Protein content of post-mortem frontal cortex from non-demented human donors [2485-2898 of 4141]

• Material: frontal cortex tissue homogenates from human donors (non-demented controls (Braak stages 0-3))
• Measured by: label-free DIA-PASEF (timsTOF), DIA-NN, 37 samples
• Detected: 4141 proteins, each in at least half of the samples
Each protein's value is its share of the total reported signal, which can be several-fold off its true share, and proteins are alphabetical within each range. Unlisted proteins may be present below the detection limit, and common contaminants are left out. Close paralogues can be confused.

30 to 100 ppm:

| symbol | protein name |
| --- | --- |
| AASS | Alpha-aminoadipic semialdehyde synthase, mitochondrial |
| ACOX3 | Peroxisomal acyl-coenzyme A oxidase 3 |
| ADGRL3 | Adhesion G protein-coupled receptor L3 |
| ADK | Adenosine kinase |
| ADPGK | ADP-dependent glucokinase |
| AFDN | Afadin |
| AGAP3 | Arf-GAP with GTPase, ANK repeat and PH domain-containing protein 3 |
| AGPAT1 | 1-acyl-sn-glycerol-3-phosphate acyltransferase alpha |
| AGPS | Alkyldihydroxyacetonephosphate synthase, peroxisomal |
| AKR1C2 | Aldo-keto reductase family 1 member C2 |
| AKT1S1 | Proline-rich AKT1 substrate 1 |
| AMPD3 | AMP deaminase 3 |
| AMT | Aminomethyltransferase, mitochondrial |
| ANKRD31 | Ankyrin repeat domain-containing protein 31 |
| ANP32B | Acidic leucine-rich nuclear phosphoprotein 32 family member B |
| AOC3 | Amine oxidase [copper-containing] 3 |
| AP1S1 | AP-1 complex subunit sigma-1A |
| APEX1 | DNA repair nuclease/redox regulator APEX1 |
| ARHGAP44 | Rho GTPase-activating protein 44 |
| ARHGAP5 | Rho GTPase-activating protein 5 |
| ARL15 | ADP-ribosylation factor-like protein 15 |
| ASMTL | Probable bifunctional dTTP/UTP pyrophosphatase/methyltransferase protein |
| ASPHD2 | Aspartate beta-hydroxylase domain-containing protein 2 |
| ATPAF1 | ATP synthase mitochondrial F1 complex assembly factor 1 |
| AVL9 | Late secretory pathway protein AVL9 homolog |
| BABAM2 | BRISC and BRCA1-A complex member 2 |
| BAX | Apoptosis regulator BAX |
| BCAM | Basal cell adhesion molecule |
| BCAP29 | B-cell receptor-associated protein 29 |
| BCL2L2 | Bcl-2-like protein 2 |
| BLOC1S1 | Biogenesis of lysosome-related organelles complex 1 subunit 1 |
| BNIP3L | BCL2/adenovirus E1B 19 kDa protein-interacting protein 3-like |
| BRSK1 | Serine/threonine-protein kinase BRSK1 |
| BTN3A3 | Butyrophilin subfamily 3 member A3 |
| BUB3 | Mitotic checkpoint protein BUB3 |
| C19orf12 | Protein C19orf12 |
| C1orf198 | Uncharacterized protein C1orf198 |
| C5 | Complement C5 |
| C6orf136 | Uncharacterized protein C6orf136 |
| CABP1 | Calcium-binding protein 1 |
| CACNA1B | Voltage-dependent N-type calcium channel subunit alpha-1B |
| CADPS2 | Calcium-dependent secretion activator 2 |
| CALD1 | Caldesmon |
| CARMIL1 | F-actin-uncapping protein LRRC16A |
| CARMIL2 | Capping protein, Arp2/3 and myosin-I linker protein 2 |
| CARS2 | Probable cysteine--tRNA ligase, mitochondrial |
| CASKIN1 | Caskin-1 |
| CAVIN1 | Caveolae-associated protein 1 |
| CBARP | Voltage-dependent calcium channel beta subunit-associated regulatory protein |
| CBL | E3 ubiquitin-protein ligase CBL |
| CCAR2 | Cell cycle and apoptosis regulator protein 2 |
| CCDC91 | Coiled-coil domain-containing protein 91 |
| CCDC92 | Coiled-coil domain-containing protein 92 |
| CD99L2 | CD99 antigen-like protein 2 |
| CDK5RAP3 | CDK5 regulatory subunit-associated protein 3 |
| CDS2 | Phosphatidate cytidylyltransferase 2 |
| CELF2 | CUGBP Elav-like family member 2 |
| CEP41 | Centrosomal protein of 41 kDa |
| CFB | Complement factor B |
| CHCHD3 | MICOS complex subunit MIC19 |
| CHDH | Choline dehydrogenase, mitochondrial |
| CHID1 | Chitinase domain-containing protein 1 |
| CHM | Rab proteins geranylgeranyltransferase component A 1 |
| CHMP4B | Charged multivesicular body protein 4b |
| CIAPIN1 | Anamorsin |
| CLEC2L | C-type lectin domain family 2 member L |
| CLIP1 | CAP-Gly domain-containing linker protein 1 |
| CLVS1 | Clavesin-1 |
| CMAS | N-acylneuraminate cytidylyltransferase |
| CNK3/IPCEF1/IPCEF1 | CNK3/IPCEF1 fusion protein |
| COA1 | Cytochrome c oxidase assembly factor 1 homolog |
| COL6A1 | Collagen alpha-1(VI) chain |
| COL6A3 | Collagen alpha-3(VI) chain |
| COPB2 | Coatomer subunit beta' |
| COPG1 | Coatomer subunit gamma-1 |
| COQ7 | NADPH-dependent 3-demethoxyubiquinone 3-hydroxylase, mitochondrial |
| COX15 | Heme A synthase COX15 |
| COX20 | Cytochrome c oxidase assembly protein COX20, mitochondrial |
| COX7A1 | Cytochrome c oxidase subunit 7A1, mitochondrial |
| CPD | Carboxypeptidase D |
| CPNE9 | Copine-9 |
| CPQ | Carboxypeptidase Q |
| CPVL | Probable serine carboxypeptidase CPVL |
| CRACDL | CRACD-like protein |
| CRP | C-reactive protein |
| CSPG5 | Chondroitin sulfate proteoglycan 5 |
| CTSF | Cathepsin F |
| CUL4A | Cullin-4A |
| CXADR | Coxsackievirus and adenovirus receptor |
| CYGB | Cytoglobin |
| DAD1 | Dolichyl-diphosphooligosaccharide--protein glycosyltransferase subunit DAD1 |
| DAGLB | Diacylglycerol lipase-beta |
| DCAKD | Dephospho-CoA kinase domain-containing protein |
| DDX3X | ATP-dependent RNA helicase DDX3X |
| DDX5 | Probable ATP-dependent RNA helicase DDX5 |
| DHX15 | ATP-dependent RNA helicase DHX15 |
| DIP2C | Disco-interacting protein 2 homolog C |
| DMXL1 | DmX-like protein 1 |
| DNAJA3 | DnaJ homolog subfamily A member 3, mitochondrial |
| DNAJB11 | DnaJ homolog subfamily B member 11 |
| DNAJC7 | DnaJ homolog subfamily C member 7 |
| DOC2A | Double C2-like domain-containing protein alpha |
| DOHH | Deoxyhypusine hydroxylase |
| DPP9 | Dipeptidyl peptidase 9 |
| DST | Dystonin |
| DTYMK | Thymidylate kinase |
| DYNC1I1 | Cytoplasmic dynein 1 intermediate chain 1 |
| EFHD1 | EF-hand domain-containing protein D1 |
| EFR3B | Protein EFR3 homolog B |
| EIF3K | Eukaryotic translation initiation factor 3 subunit K |
| EIF4A3 | Eukaryotic initiation factor 4A-III |
| EIF4G3 | Eukaryotic translation initiation factor 4 gamma 3 |
| ELAPOR2 | Endosome/lysosome-associated apoptosis and autophagy regulator family member 2 |
| ELAVL1 | ELAV-like protein 1 |
| ELAVL2 | ELAV-like protein 2 |
| ELMO1 | Engulfment and cell motility protein 1 |
| EMC1 | ER membrane protein complex subunit 1 |
| ENO3 | Beta-enolase |
| ERGIC1 | Endoplasmic reticulum-Golgi intermediate compartment protein 1 |
| ERMP1 | Endoplasmic reticulum metallopeptidase 1 |
| EWSR1 | RNA-binding protein EWS |
| EXOC2 | Exocyst complex component 2 |
| EXOC3 | Exocyst complex component 3 |
| EXOC8 | Exocyst complex component 8 |
| FAIM2 | Protein lifeguard 2 |
| FAM114A2 | Protein FAM114A2 |
| FAM120A | Constitutive coactivator of PPAR-gamma-like protein 1 |
| FAM162B | Protein FAM162B |
| FAM177A1 | Protein FAM177A1 |
| FAM241B | Protein FAM241B |
| FAM98B | Protein FAM98B |
| FBLN1 | Fibulin-1 |
| FBXL20 | F-box/LRR-repeat protein 20 |
| FBXO44 | F-box only protein 44 |
| FECH | Ferrochelatase, mitochondrial |
| FKBP1B | Peptidyl-prolyl cis-trans isomerase FKBP1B |
| FSD1L | FSD1-like protein |
| FTO | Alpha-ketoglutarate-dependent dioxygenase FTO |
| G3BP1 | Ras GTPase-activating protein-binding protein 1 |
| GALM | Galactose mutarotase |
| GBE1 | 1,4-alpha-glucan-branching enzyme |
| GET4 | Golgi to ER traffic protein 4 homolog |
| GHDC | GH3 domain-containing protein |
| GIGYF2 | GRB10-interacting GYF protein 2 |
| GIMAP4 | GTPase IMAP family member 4 |
| GLTP | Glycolipid transfer protein |
| GNG4 | Guanine nucleotide-binding protein G(I)/G(S)/G(O) subunit gamma-4 |
| GOLGA7 | Golgin subfamily A member 7 |
| GPAA1 | GPI-anchor transamidase component GPAA1 |
| GPR149 | Probable G-protein coupled receptor 149 |
| GPR37 | Prosaposin receptor GPR37 |
| GSKIP | GSK3B-interacting protein |
| GUK1 | Guanylate kinase |
| GUSB | Beta-glucuronidase |
| HCFC1 | Host cell factor 1 |
| HCLS1 | Hematopoietic lineage cell-specific protein |
| HCN2 | Potassium/sodium hyperpolarization-activated cyclic nucleotide-gated channel 2 |
| HHATL | Protein-cysteine N-palmitoyltransferase HHAT-like protein |
| HIP1 | Huntingtin-interacting protein 1 |
| HMGCS1 | Hydroxymethylglutaryl-CoA synthase, cytoplasmic |
| HNRNPH3 | Heterogeneous nuclear ribonucleoprotein H3 |
| HNRNPUL2 | Heterogeneous nuclear ribonucleoprotein U-like protein 2 |
| HSP90AB2P | Putative heat shock protein HSP 90-beta 2 |
| HSPB6 | Heat shock protein beta-6 |
| HSPB8 | Heat shock protein beta-8 |
| HTATIP2 | Protein HTATIP2 |
| HTT | Huntingtin |
| HYI | Putative hydroxypyruvate isomerase |
| IARS1 | Isoleucine--tRNA ligase, cytoplasmic |
| IGHV1-2 | Immunoglobulin heavy variable 1-2 |
| IGHV3-7 | Immunoglobulin heavy variable 3-7 |
| INPP4B | Inositol polyphosphate 4-phosphatase type II |
| IRAG1 | Inositol 1,4,5-triphosphate receptor associated 1 |
| ITGA2 | Integrin alpha-2 |
| ITGA7 | Integrin alpha-7 |
| ITPK1 | Inositol-tetrakisphosphate 1-kinase |
| KDSR | 3-ketodihydrosphingosine reductase |
| KHDRBS1 | KH domain-containing, RNA-binding, signal transduction-associated protein 1 |
| KIF13B | Kinesin-like protein KIF13B |
| KNG1 | Kininogen-1 |
| LDHD | Probable D-lactate dehydrogenase, mitochondrial |
| LGMN | Legumain |
| LIMS1 | LIM and senescent cell antigen-like-containing domain protein 1 |
| LIPE | Hormone-sensitive lipase |
| LPCAT1 | Lysophosphatidylcholine acyltransferase 1 |
| LRIG1 | Leucine-rich repeats and immunoglobulin-like domains protein 1 |
| LRRC40 | Leucine-rich repeat-containing protein 40 |
| LRRC8A | Volume-regulated anion channel subunit LRRC8A |
| LSM2 | U6 snRNA-associated Sm-like protein LSm2 |
| LYN | Tyrosine-protein kinase Lyn |
| LYPLA2 | Acyl-protein thioesterase 2 |
| LZTFL1 | Leucine zipper transcription factor-like protein 1 |
| MAN2C1 | Alpha-mannosidase 2C1 |
| MAPK10 | Mitogen-activated protein kinase 10 |
| MAPK8IP3 | C-Jun-amino-terminal kinase-interacting protein 3 |
| MCU | Calcium uniporter protein, mitochondrial |
| MDP1 | Magnesium-dependent phosphatase 1 |
| MEAK7 | MTOR-associated protein MEAK7 |
| MEGF10 | Multiple epidermal growth factor-like domains protein 10 |
| MEGF8 | Multiple epidermal growth factor-like domains protein 8 |
| MFSD4A | Major facilitator superfamily domain-containing protein 4A |
| MLST8 | Target of rapamycin complex subunit LST8 |
| MON2 | Protein MON2 homolog |
| MOSPD2 | Motile sperm domain-containing protein 2 |
| MPC2 | Mitochondrial pyruvate carrier 2 |
| MRPL37 | Large ribosomal subunit protein mL37 |
| MRPS22 | Small ribosomal subunit protein mS22 |
| MRPS28 | Small ribosomal subunit protein bS1m |
| MSRB2 | Methionine-R-sulfoxide reductase B2, mitochondrial |
| MTIF3 | Translation initiation factor IF-3, mitochondrial |
| MTM1 | Myotubularin |
| MTMR1 | Phosphatidylinositol-3-phosphate phosphatase MTMR1 |
| MTMR2 | Phosphatidylinositol-3,5-bisphosphate 3-phosphatase MTMR2 |
| MTMR9 | Myotubularin-related protein 9 |
| MTURN | Maturin |
| MYO18A | Unconventional myosin-XVIIIa |
| MYO6 | Unconventional myosin-VI |
| NACA | Nascent polypeptide-associated complex subunit alpha, muscle-specific form |
| NASP | Nuclear autoantigenic sperm protein |
| NCKIPSD | NCK-interacting protein with SH3 domain |
| NCLN | BOS complex subunit NCLN |
| NDEL1 | Nuclear distribution protein nudE-like 1 |
| NDUFAF7 | Protein arginine methyltransferase NDUFAF7, mitochondrial |
| NDUFB11 | NADH dehydrogenase [ubiquinone] 1 beta subcomplex subunit 11, mitochondrial |
| NGEF | Ephexin-1 |
| NHEJ1 | Non-homologous end-joining factor 1 |
| NLGN2 | Neuroligin-2 |
| NRP2 | Neuropilin-2 |
| NRXN2 | Neurexin-2 |
| NT5C3B | 7-methylguanosine phosphate-specific 5'-nucleotidase |
| NUDT2 | Bis(5'-nucleosyl)-tetraphosphatase [asymmetrical] |
| OCIAD2 | OCIA domain-containing protein 2 |
| OGFRL1 | Opioid growth factor receptor-like protein 1 |
| OGN | Mimecan |
| OSBPL2 | Oxysterol-binding protein-related protein 2 |
| OSTF1 | Osteoclast-stimulating factor 1 |
| PCDH7 | Protocadherin-7 |
| PCK2 | Phosphoenolpyruvate carboxykinase [GTP], mitochondrial |
| PDE12 | 2',5'-phosphodiesterase 12 |
| PGAM5 | Serine/threonine-protein phosphatase PGAM5, mitochondrial |
| PGGT1B | Geranylgeranyl transferase type-1 subunit beta |
| PIP5K1C | Phosphatidylinositol 4-phosphate 5-kinase type-1 gamma |
| PLAAT3 | Phospholipase A and acyltransferase 3 |
| PLEKHO2 | Pleckstrin homology domain-containing family O member 2 |
| PLS1 | Plastin-1 |
| PLSCR3 | Phospholipid scramblase 3 |
| POFUT1 | GDP-fucose protein O-fucosyltransferase 1 |
| PPCS | Phosphopantothenate--cysteine ligase |
| PPIL3 | Peptidyl-prolyl cis-trans isomerase-like 3 |
| PPP1R12A | Protein phosphatase 1 regulatory subunit 12A |
| PPP3CC | Serine/threonine-protein phosphatase 2B catalytic subunit gamma isoform |
| PPP6C | Serine/threonine-protein phosphatase 6 catalytic subunit |
| PRELP | Prolargin |
| PRKCE | Protein kinase C epsilon type |
| PRMT5 | Protein arginine N-methyltransferase 5 |
| PRMT8 | Protein arginine N-methyltransferase 8 |
| PRODH | Proline dehydrogenase 1, mitochondrial |
| PRRT1 | Proline-rich transmembrane protein 1 |
| PSPH | Phosphoserine phosphatase |
| PTBP1 | Polypyrimidine tract-binding protein 1 |
| PTER | N-acetyltaurine hydrolase |
| PTPRF | Receptor-type tyrosine-protein phosphatase F |
| PTPRG | Receptor-type tyrosine-protein phosphatase gamma |
| PTPRN2 | Receptor-type tyrosine-protein phosphatase N2 |
| PURB | Transcriptional regulator protein Pur-beta |
| PVR | Poliovirus receptor |
| PXK | PX domain-containing protein kinase-like protein |
| QARS1 | Glutamine--tRNA ligase |
| RABGAP1 | Rab GTPase-activating protein 1 |
| RABGGTA | Geranylgeranyl transferase type-2 subunit alpha |
| RAC3 | Ras-related C3 botulinum toxin substrate 3 |
| RAE1 | mRNA export factor RAE1 |
| RAP1GAP | Rap1 GTPase-activating protein 1 |
| RAP1GAP2 | Rap1 GTPase-activating protein 2 |
| RAP2B | Ras-related protein Rap-2b |
| RBM12 | RNA-binding protein 12 |
| RBM39 | RNA-binding protein 39 |
| RBP4 | Retinol-binding protein 4 |
| RBP7 | Retinoid-binding protein 7 |
| REPS1 | RalBP1-associated Eps domain-containing protein 1 |
| REPS2 | RalBP1-associated Eps domain-containing protein 2 |
| RFK | Riboflavin kinase |
| RHOC | Rho-related GTP-binding protein RhoC |
| RILPL1 | RILP-like protein 1 |
| RMND1 | Required for meiotic nuclear division protein 1 homolog |
| RNASET2 | Ribonuclease T2 |
| RPA1 | Replication protein A 70 kDa DNA-binding subunit |
| RPL17 | Large ribosomal subunit protein uL22 |
| RPL18 | Large ribosomal subunit protein eL18 |
| RPLP0 | Large ribosomal subunit protein uL10 |
| RPS14 | Small ribosomal subunit protein uS11 |
| RPS23 | Small ribosomal subunit protein uS12 |
| RPS25 | Small ribosomal subunit protein eS25 |
| RPS29 | Small ribosomal subunit protein uS14 |
| RRAGC | Ras-related GTP-binding protein C |
| RTN4RL2 | Reticulon-4 receptor-like 2 |
| SAA4 | Serum amyloid A-4 protein |
| SCFD2 | Sec1 family domain-containing protein 2 |
| SCLY | Selenocysteine lyase |
| SCN1B | Sodium channel regulatory subunit beta-1 |
| SEC13 | Protein SEC13 homolog |
| SEC62 | Translocation protein SEC62 |
| SEL1L | Protein sel-1 homolog 1 |
| SEMA4D | Semaphorin-4D |
| SERPINB1 | Leukocyte elastase inhibitor |
| SERPINB9 | Serpin B9 |
| SERPINC1 | Antithrombin-III |
| SERPINE2 | Glia-derived nexin |
| SF3B2 | Splicing factor 3B subunit 2 |
| SFXN4 | Sideroflexin-4 |
| SLC25A10 | Mitochondrial dicarboxylate carrier |
| SLC25A27 | Mitochondrial uncoupling protein 4 |
| SLC30A1 | Proton-coupled zinc antiporter SLC30A1 |
| SLC39A10 | Zinc transporter ZIP10 |
| SLC9A1 | Sodium/hydrogen exchanger 1 |
| SLK | STE20-like serine/threonine-protein kinase |
| SMU1 | WD40 repeat-containing protein SMU1 |
| SNAP29 | Synaptosomal-associated protein 29 |
| SNAPIN | SNARE-associated protein Snapin |
| SNRNP70 | U1 small nuclear ribonucleoprotein 70 kDa |
| SNRPC | U1 small nuclear ribonucleoprotein C |
| SNRPD2 | Small nuclear ribonucleoprotein Sm D2 |
| SNRPD3 | Small nuclear ribonucleoprotein Sm D3 |
| SNRPF | Small nuclear ribonucleoprotein F |
| SNX27 | Sorting nexin-27 |
| SNX30 | Sorting nexin-30 |
| SORBS3 | Vinexin |
| SPAG9 | C-Jun-amino-terminal kinase-interacting protein 4 |
| SPART | Spartin |
| SPOCK1 | Testican-1 |
| SPRYD7 | SPRY domain-containing protein 7 |
| SPTB | Spectrin beta chain, erythrocytic |
| SRGAP2 | SLIT-ROBO Rho GTPase-activating protein 2 |
| SRGAP3 | SLIT-ROBO Rho GTPase-activating protein 3 |
| SRP68 | Signal recognition particle subunit SRP68 |
| STAMBP | STAM-binding protein |
| STIM1 | Stromal interaction molecule 1 |
| STMN3 | Stathmin-3 |
| STRN | Striatin |
| STUB1 | E3 ubiquitin-protein ligase CHIP |
| STX6 | Syntaxin-6 |
| SWAP70 | Switch-associated protein 70 |
| SYNE1 | Nesprin-1 |
| TARS3 | Threonine--tRNA ligase 2, cytoplasmic |
| TBCC | Tubulin-specific chaperone C |
| TECPR2 | Tectonin beta-propeller repeat-containing protein 2 |
| TFRC | Transferrin receptor protein 1 |
| THYN1 | Thymocyte nuclear protein 1 |
| TIA1 | Cytotoxic granule associated RNA binding protein TIA1 |
| TIMM10B | Mitochondrial import inner membrane translocase subunit Tim10 B |
| TMEM106B | Transmembrane protein 106B |
| TMEM33 | Transmembrane protein 33 |
| TMEM35A | Novel acetylcholine receptor chaperone |
| TNS1 | Tensin-1 |
| TOMM20 | Mitochondrial import receptor subunit TOM20 homolog |
| TP53I11 | Tumor protein p53-inducible protein 11 |
| TRAPPC4 | Trafficking protein particle complex subunit 4 |
| TRAPPC6B | Trafficking protein particle complex subunit 6B |
| TRHDE | Thyrotropin-releasing hormone-degrading ectoenzyme |
| TRMT10C | tRNA methyltransferase 10 homolog C |
| TSFM | Elongation factor Ts, mitochondrial |
| TSPAN9 | Tetraspanin-9 |
| TTC9 | Tetratricopeptide repeat protein 9A |
| TTLL12 | Tubulin--tyrosine ligase-like protein 12 |
| TUBA8 | Tubulin alpha-8 chain |
| TXNDC5 | Thioredoxin domain-containing protein 5 |
| TXNRD2 | Thioredoxin reductase 2, mitochondrial |
| U2AF2 | Splicing factor U2AF 65 kDa subunit |
| UAP1L1 | UDP-N-acetylhexosamine pyrophosphorylase-like protein 1 |
| UBA5 | Ubiquitin-like modifier-activating enzyme 5 |
| UBE2H | Ubiquitin-conjugating enzyme E2 H |
| UBE3A | Ubiquitin-protein ligase E3A |
| UBFD1 | Ubiquitin domain-containing protein UBFD1 |
| UBQLN2 | Ubiquilin-2 |
| UBXN1 | UBX domain-containing protein 1 |
| UCHL5 | Ubiquitin carboxyl-terminal hydrolase isozyme L5 |
| VAC14 | Protein VAC14 homolog |
| VAMP3 | Vesicle-associated membrane protein 3 |
| VPS28 | Vacuolar protein sorting-associated protein 28 homolog |
| VPS33B | Vacuolar protein sorting-associated protein 33B |
| WASHC3 | WASH complex subunit 3 |
| WASHC4 | WASH complex subunit 4 |
| WASHC5 | WASH complex subunit 5 |
| WDFY1 | WD repeat and FYVE domain-containing protein 1 |
| WDR17 | WD repeat-containing protein 17 |
| WDR45B | WD repeat domain phosphoinositide-interacting protein 3 |
| WDR48 | WD repeat-containing protein 48 |
| WDR91 | WD repeat-containing protein 91 |
| ZER1 | Protein zer-1 homolog |
| ZFYVE21 | Zinc finger FYVE domain-containing protein 21 |
| ZFYVE26 | Zinc finger FYVE domain-containing protein 26 |
| ZMPSTE24 | CAAX prenyl protease 1 homolog |

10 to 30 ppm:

| gene | description |
| --- | --- |
| AKT3 | RAC-gamma serine/threonine-protein kinase |
| APIP | Methylthioribulose-1-phosphate dehydratase |
| APOC1 | Apolipoprotein C-I |
| CLDND1 | Claudin domain-containing protein 1 |
| CTBP2 | C-terminal-binding protein 2 |
| EGFR | Epidermal growth factor receptor |
| FMC1/LUC7L2 | Protein FMC1 homolog |
| HERC4 | Probable E3 ubiquitin-protein ligase HERC4 |
| HSCB | Iron-sulfur cluster co-chaperone protein HscB |
| ITIH5 | Inter-alpha-trypsin inhibitor heavy chain H5 |
| KLC2 | Kinesin light chain 2 |
| KPNA3 | Importin subunit alpha-4 |
| LIN7B | Protein lin-7 homolog B |
| LPP | Lipoma-preferred partner |
| PTCD3 | Small ribosomal subunit protein mS39 |
| SKIC8 | Superkiller complex protein 8 |
| SPTA1 | Spectrin alpha chain, erythrocytic 1 |
| STAM2 | Signal transducing adapter molecule 2 |
| TMX2 | Thioredoxin-related transmembrane protein 2 |
| UBL4A | Ubiquitin-like protein 4A |
| UEVLD | Ubiquitin-conjugating enzyme E2 variant 3 |
| VWF | von Willebrand factor |